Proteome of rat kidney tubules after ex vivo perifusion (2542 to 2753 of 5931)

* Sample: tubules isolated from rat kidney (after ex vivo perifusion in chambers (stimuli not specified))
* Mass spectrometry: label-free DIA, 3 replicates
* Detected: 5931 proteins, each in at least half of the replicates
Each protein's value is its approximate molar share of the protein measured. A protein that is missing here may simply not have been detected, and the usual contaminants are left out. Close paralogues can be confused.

symbol	accession	name	amount (ppm)	detected_in
Etnk1	D3ZXB8	ethanolamine kinase	13	3/3
Nceh1	B2GV54	Neutral cholesterol ester hydrolase 1	13	3/3
Mark2	O08679	Serine/threonine-protein kinase MARK2	13	3/3
Galns	Q32KJ6	N-acetylgalactosamine-6-sulfatase	13	3/3
Golga7	Q6AYQ1	Golgin subfamily A member 7	13	3/3
Ccar2	F1LM55	Cell cycle and apoptosis regulator 2	13	3/3
Tuba1c	Q6AYZ1	Tubulin alpha-1C chain	13	3/3
Coq2	Q499N4	4-hydroxybenzoate polyprenyltransferase, mitochondrial	13	3/3
Slc17a1	Q62795	Sodium-dependent phosphate transport protein 1	13	3/3
Tpp2	Q64560	Tripeptidyl-peptidase 2	13	3/3
A1cf	Q923K9	APOBEC1 complementation factor	13	3/3
Metap2	P38062	Methionine aminopeptidase 2	13	3/3
Fastkd2	Q5M7V7	FAST kinase domain-containing protein 2, mitochondrial	13	3/3
Abcc4	F1M3J4	ATP-binding cassette subfamily C member 4	13	3/3
Triap1	D3ZY71	TP53 regulated inhibitor of apoptosis 1	13	3/3
Lrrc47	F1LT49	Leucine rich repeat containing 47	13	3/3
Ptgfrn	Q62786	Prostaglandin F2 receptor negative regulator	13	3/3
Eif2a	D3ZUV3	Eukaryotic translation initiation factor 2A	13	3/3
Tbc1d13	D4AEG7	TBC1 domain family, member 13	13	3/3
Commd10	Q68FS9	COMM domain containing 10	13	3/3
Ptpn6	P81718	Tyrosine-protein phosphatase non-receptor type 6	13	3/3
Exoc4	Q62824	Exocyst complex component 4	13	3/3
Lypla2	Q9QYL8	Acyl-protein thioesterase 2	13	3/3
Btd	Q5FVF9	Biotinidase	13	3/3
Lonp2	Q3MIB4	Lon protease homolog 2, peroxisomal	13	3/3
Htatip2	A0A0G2QC15	Oxidoreductase HTATIP2	12	3/3
RT1-CE16	A0A8J8YPS9	RT1 class I, locus CE16	12	3/3
Tes	Q2LAP6	Testin	12	3/3
Ubap2l	A0A8I6ACU2	Ubiquitin associated protein 2-like	12	3/3
Eif4ebp2	Q497A9	Eukaryotic translation initiation factor 4E binding protein 2	12	3/3
Kirrel1	Q6X936	Kin of IRRE-like protein 1	12	3/3
Col18a1	A0A8I6GLR1	Collagen type XVIII alpha 1 chain	12	3/3
Vps25	P0C0A1	Vacuolar protein-sorting-associated protein 25	12	3/3
Ntpcr	A0A8I6GIM3	Nucleoside-triphosphatase, cancer-related	12	3/3
Ero1a	Q8R4A1	ERO1-like protein alpha	12	3/3
Snrpb2	B5DEQ4	Small nuclear ribonucleoprotein polypeptide B2	12	3/3
Mfn2	Q8R500	Mitofusin-2	12	3/3
Them6	Q5XIE1	Protein THEM6	12	3/3
Hdgfl2	Q925G1	Hepatoma-derived growth factor-related protein 2	12	3/3
Stom	A0A8I5ZV26	Stomatin	12	3/3
Macroh2a2	B1WC28	Core histone macro-H2A	12	3/3
Slc12a7	Q5RK27	Solute carrier family 12 member 7	12	3/3
Osbp	D4A9D8	Oxysterol-binding protein	12	3/3
Ric8a	Q80ZG1	Chaperone Ric-8A	12	3/3
Bloc1s5	B2GV52	Biogenesis of lysosome-related organelles complex 1 subunit 5	12	3/3
Eps15	A0A8I5YC99	Epidermal growth factor receptor pathway substrate 15	12	3/3
Polr2c	Q5EB90	RNA polymerase II subunit C	12	3/3
Prkaa2	Q09137	5'-AMP-activated protein kinase catalytic subunit alpha-2	12	3/3
Pnn	D3ZAY8	Pinin	12	3/3
Pkp2	F1M7L9	Plakophilin-2	12	3/3
Fam107b	Q5U4F3	Protein FAM107B	12	3/3
Slc9a3	P26433	Sodium/hydrogen exchanger 3	12	3/3
Drg1	A0A8J8YRV3	Developmentally regulated GTP binding protein 1	12	3/3
Chid1	A0JPQ9	Chitinase domain-containing protein 1	12	3/3
Pard6b	D4A2F2	Par-6 family cell polarity regulator beta	12	3/3
Bnip3	Q9ET45	BCL2 interacting protein 3	12	3/3
Gfm2	Q5BJP6	Ribosome-releasing factor 2, mitochondrial	12	3/3
Olfml1	Q66H86	Olfactomedin-like protein 1	12	3/3
Ddah2	Q6MG60	Putative hydrolase DDAH2	12	3/3
Cggbp1	D4ADB4	CGG triplet repeat binding protein 1	12	3/3
Prkab1	P80386	5'-AMP-activated protein kinase subunit beta-1	12	3/3
Pdp2	O88484	[Pyruvate dehydrogenase [acetyl-transferring]]-phosphatase 2, mitochondrial	12	3/3
Pex16	A0A0G2JWT6	Peroxisomal membrane protein PEX16	12	3/3
Nfic	O70188	Nuclear factor 1	12	3/3
Xpnpep3	B5DEQ3	Xaa-Pro aminopeptidase 3	12	3/3
Nars2	A0A8I6A5J1	asparagine--tRNA ligase	12	3/3
Arhgap24	Q5U2Z7	Rho GTPase-activating protein 24	12	3/3
Agfg1	Q4KLH5	Arf-GAP domain and FG repeat-containing protein 1	12	3/3
Trim25	D4A9N5	Tripartite motif-containing 25	12	3/3
Cast	P27321	Calpastatin	12	3/3
Rbm45	Q8CFD1	RNA-binding protein 45	12	3/3
Mrpl4	D4A131	Large ribosomal subunit protein uL4m	12	3/3
Pdlim7	Q9Z1Z9	PDZ and LIM domain protein 7	12	3/3
Utrn	G3V7L1	Utrophin	12	3/3
Dhrs7b	Q5RJY4	Dehydrogenase/reductase SDR family member 7B	12	3/3
Man1b1	B2GUY0	Endoplasmic reticulum mannosyl-oligosaccharide 1,2-alpha-mannosidase	12	3/3
Macf1	D3ZHV2	Microtubule-actin cross-linking factor 1	12	3/3
Tmem9	A6ICH5	Tmem9 protein	12	3/3
Cav2	Q2IBC5	Caveolin-2	12	3/3
Gmppa	Q5XIC1	Mannose-1-phosphate guanylyltransferase regulatory subunit alpha	12	3/3
Slc25a23	A0A0G2JVD2	Solute carrier family 25 member 23	12	3/3
Hook3	A0A8I6AQA0	Hook microtubule-tethering protein 3	12	3/3
Sf3b4	Q6AYL5	Splicing factor 3B subunit 4	12	3/3
Pelo	Q5XIP1	Protein pelota homolog	12	3/3
Dnajb6	Q6AYU3	DnaJ homolog subfamily B member 6	12	3/3
Mars2	D4A9V7	Methionine--tRNA ligase, mitochondrial	12	3/3
Usp9x	A0A0G2K2C7	ubiquitinyl hydrolase 1	12	3/3
Dpy30	Q8K3E7	Protein dpy-30 homolog	12	3/3
Lrrc19	D4A6K7	Leucine rich repeat containing 19	12	3/3
Chmp4c	Q569C1	Charged multivesicular body protein 4c	12	3/3
Gnl1	Q6MG06	Guanine nucleotide-binding protein-like 1	12	3/3
Rhpn1	A0A096MIZ0	Rhophilin, Rho GTPase binding protein 1	12	3/3
Lrrc8d	Q5U308	Volume-regulated anion channel subunit LRRC8D	12	3/3
Cd2bp2	B4F786	Cd2 (cytoplasmic tail) binding protein 2	12	3/3
Icam1	Q00238	Intercellular adhesion molecule 1	12	3/3
Tsn	E9PT79	Translin	12	3/3
Kcnj16	P52191	Inward rectifier potassium channel 16	12	3/3
Ppm1h	Q5M821	Protein phosphatase 1H	12	3/3
Akap1	O88884	A-kinase anchor protein 1, mitochondrial	12	3/3
Pspc1	Q4KLH4	Paraspeckle component 1	12	3/3
Kpna3	A0A8I5ZWC6	Importin subunit alpha	12	3/3
Plekho2	A0A8I6APP3	Pleckstrin homology domain containing O2	12	3/3
Glrx2	Q6AXW1	Glutaredoxin-2, mitochondrial	12	2/3
Snapin	P60192	SNARE-associated protein Snapin	12	3/3
Tmem26	D4ADJ8	Transmembrane protein 26	12	3/3
Nudt14	D4A1D4	Nudix hydrolase 14	12	3/3
Ldlrap1	D3ZAR1	Low density lipoprotein receptor adapter protein 1	12	3/3
Adck5	G3V9I7	AarF domain containing kinase 5	12	3/3
Ptpn11	P41499	Tyrosine-protein phosphatase non-receptor type 11	11	3/3
Erbb4	Q62956	Receptor tyrosine-protein kinase erbB-4	11	3/3
Csnk2a2	F7FH41	Casein kinase II subunit alpha	11	3/3
Inpp5a	D3ZZX1	Inositol polyphosphate-5-phosphatase A	11	3/3
Ppp5c	P53042	Serine/threonine-protein phosphatase 5	11	3/3
Bpnt2	D4AD37	Golgi-resident adenosine 3',5'-bisphosphate 3'-phosphatase	11	3/3
Pitpnc1	A0A8I6AKK7	Phosphatidylinositol transfer protein, cytoplasmic 1	11	3/3
Galnt14	A6H9Z9	Polypeptide N-acetylgalactosaminyltransferase	11	3/3
Nudcd2	Q5M823	NudC domain-containing protein 2	11	3/3
Snx8	D3ZUJ9	Sorting nexin 8	11	3/3
Serpinc1	Q5M7T5	Antithrombin-III	11	3/3
Sin3a	D3ZBP2	SIN3 transcription regulator family member A	11	3/3
Nup93	Q66HC5	Nuclear pore complex protein Nup93	11	3/3
Sdr39u1	D3ZYY0	Short chain dehydrogenase/reductase family 39U, member 1	11	3/3
Ensa	P60841	Alpha-endosulfine	11	3/3
Abraxas2	D4A415	Abraxas 2, BRISC complex subunit	11	3/3
Gaa	Q6P7A9	Lysosomal alpha-glucosidase	11	3/3
Plekhf1	Q68FU1	Pleckstrin homology domain-containing family F member 1	11	3/3
Fgg	P02680	Fibrinogen gamma chain	11	3/3
Uchl3	Q91Y78	Ubiquitin carboxyl-terminal hydrolase isozyme L3	11	3/3
Ankfy1	D4A1J6	Ankyrin repeat and FYVE domain containing 1	11	3/3
Itgb5	A0A8I5ZKE8	Integrin beta	11	3/3
Ube3a	F1M7B8	Ubiquitin-protein ligase E3A	11	3/3
Lrba	A0A0G2JYR4	LPS responsive beige-like anchor protein	11	3/3
Cars1	A0A8I5Y9V4	Cysteine--tRNA ligase, cytoplasmic	11	3/3
Pi4ka	O08662	Phosphatidylinositol 4-kinase alpha	11	3/3
Syap1	F7F350	Synapse associated protein 1	11	3/3
Endod1	D3ZIP8	Endonuclease domain containing 1	11	3/3
Clcnkb	P51802	Chloride channel protein ClC-Kb	11	3/3
Cxadr	Q9R066	Coxsackievirus and adenovirus receptor homolog	11	3/3
Q5M951	Q5M951	UPF0688 protein C1orf174 homolog	11	3/3
Prkca	P05696	Protein kinase C alpha type	11	3/3
Paqr5	A6J571	Progestin and adipoQ receptor family member 5	11	3/3
Fam185a	A0A8I6AHV7	Family with sequence similarity 185, member A	11	3/3
Naa50	A0A8I6G5M7	N-alpha-acetyltransferase 50	11	3/3
Pfkp	P47860	ATP-dependent 6-phosphofructokinase, platelet type	11	3/3
Mthfr	A0A8I6A4C5	Methylenetetrahydrofolate reductase	11	3/3
Exosc6	D3ZW38	Exosome component 6	11	3/3
Esyt2	D3ZJ32	Extended synaptotagmin 2	11	3/3
Nup155	P37199	Nuclear pore complex protein Nup155	11	3/3
Pip4p1	Q5PPM8	Type 1 phosphatidylinositol 4,5-bisphosphate 4-phosphatase	11	3/3
Psmf1	Q5XIU5	Proteasome inhibitor PI31 subunit	11	3/3
Rock2	Q62868	Rho-associated protein kinase 2	11	3/3
Fxr2	A0A8J8YNR6	FMR1 autosomal homolog 2	11	3/3
Them4	Q566R0	Acyl-coenzyme A thioesterase THEM4	11	3/3
Czib	Q498R7	CXXC motif containing zinc binding protein	11	3/3
Rmdn2	Q498D5	Regulator of microtubule dynamics protein 2	11	3/3
Mtif2	Q68FQ5	Translation initiation factor IF-2, mitochondrial	11	3/3
Trip6	B1WC42	Thyroid hormone receptor interactor 6	11	3/3
Flad1	D4A4P4	FAD synthase	11	3/3
Ndrg3	Q6AYR2	Protein NDRG3	11	3/3
Sts	P15589	Steryl-sulfatase	11	3/3
Acsl3	Q63151	Fatty acid CoA ligase Acsl3	11	3/3
Necap2	Q6P756	Adaptin ear-binding coat-associated protein 2	11	3/3
Parp1	P27008	Poly [ADP-ribose] polymerase 1	11	3/3
Minpp1	O35217	Multiple inositol polyphosphate phosphatase 1	11	3/3
Yif1a	B0BMV4	Protein YIF1	11	3/3
Gys1	A2RRU1	Glycogen [starch] synthase, muscle	11	3/3
Gmps	Q4V7C6	GMP synthase [glutamine-hydrolyzing]	11	3/3
Timm23	O35093	Mitochondrial import inner membrane translocase subunit Tim23	11	3/3
Igfbp7	F1M9B2	Insulin-like growth factor binding protein 7	11	3/3
Bnip1	Q8VHI8	Vesicle transport protein SEC20	11	3/3
Tap2	P36372	Antigen peptide transporter 2	11	3/3
Stxbp1	P61765	Syntaxin-binding protein 1	11	3/3
Galnt1	Q10473	Polypeptide N-acetylgalactosaminyltransferase 1	11	3/3
2510039O18Rikl	D3ZLT7	KIAA2013 homolog	11	3/3
App	P08592	Amyloid-beta precursor protein	11	3/3
Nploc4	Q9ES54	Nuclear protein localization protein 4 homolog	11	3/3
Dpagt1	F7EMK2	UDP-N-acetylglucosamine--dolichyl-phosphate N-acetylglucosaminephosphotransferase	11	3/3
Pbxip1	A2VD12	Pre-B-cell leukemia transcription factor-interacting protein 1	11	3/3
Tmppe	A0A8I6A1H4	Transmembrane protein with metallophosphoesterase domain	11	3/3
Serpina3n	P09006	Serine protease inhibitor A3N	11	3/3
Mia2	A0A8I5ZSK4	MIA SH3 domain ER export factor 2	11	3/3
Lsr	Q9WU74	Lipolysis-stimulated lipoprotein receptor	11	3/3
Cops8	Q6P4Z9	COP9 signalosome complex subunit 8	11	3/3
Pex12	O88177	Peroxisome assembly protein 12	11	3/3
Sec24c	B5DEG8	SEC24 homolog C, COPII coat complex component	11	3/3
Hgsnat	A0A8I6AE78	Heparan-alpha-glucosaminide N-acetyltransferase	11	3/3
Nek7	D3ZBE5	Serine/threonine-protein kinase Nek7	11	3/3
Aph1a	F7EYZ3	Gamma-secretase subunit APH-1	11	3/3
Creld2	Q4G063	Protein disulfide isomerase Creld2	11	3/3
Mta2	F7F888	Metastasis associated 1 family, member 2	11	3/3
Prpf38b	Q6AXY7	Pre-mRNA-splicing factor 38B	11	3/3
Phyhipl	Q6AYN4	Phytanoyl-CoA hydroxylase-interacting protein-like	11	3/3
Mapkapk2	Q80ZF4	non-specific serine/threonine protein kinase	11	3/3
Tfrc	Q99376	Transferrin receptor protein 1	11	3/3
Cpox	Q3B7D0	Oxygen-dependent coproporphyrinogen-III oxidase, mitochondrial	11	3/3
Parvb	A0A0G2KB09	Parvin, beta	11	3/3
Ccdc6	D4AEK9	Coiled-coil domain containing 6	11	3/3
Myo5b	P70569	Unconventional myosin-Vb	11	3/3
Sorbs2	O35413	Sorbin and SH3 domain-containing protein 2	11	3/3
Wdr48	A0A8I6AA52	WD repeat-containing protein 48	11	3/3
Znf22	Q9ERU2	Zinc finger protein 22	11	3/3
Ncoa5	D3ZEI6	Nuclear receptor coactivator 5	11	3/3
Ggh	Q62867	Gamma-glutamyl hydrolase	11	3/3
Wdr91	B2RYI0	WD repeat-containing protein 91	11	3/3
Grsf1	A0A8I6G4I5	G-rich RNA sequence binding factor 1	11	3/3
Son	F1MAQ7	SON DNA and RNA binding protein	11	3/3
Cnnm3	D4ACK7	Metal transporter	11	3/3
Nup35	Q68FY1	Nucleoporin NUP35	10	3/3
Nos1ap	O54960	Carboxyl-terminal PDZ ligand of neuronal nitric oxide synthase protein	10	3/3
Aup1	A1L134	Lipid droplet-regulating VLDL assembly factor AUP1	10	3/3
Dctn4	Q9QUR2	Dynactin subunit 4	10	3/3
Sf1	A0A8I6G7I2	Splicing factor 1	10	3/3